# LOC103630633 (ATP-dependent 6-phosphofructokinase) in Zea mays

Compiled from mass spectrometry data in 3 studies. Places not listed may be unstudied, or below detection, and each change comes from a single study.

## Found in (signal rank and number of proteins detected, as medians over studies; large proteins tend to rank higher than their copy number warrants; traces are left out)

• root: no. 860 of 3700 (2 studies, 370 to 1400)
• leaf: no. 1000 of 1500 (1 study)

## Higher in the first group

• PEG osmotic stress vs control in sensitive line [leaves of popcorn maize seedlings of the osmotic-sensitive inbred line 1877-3]: 1.7× (n=3)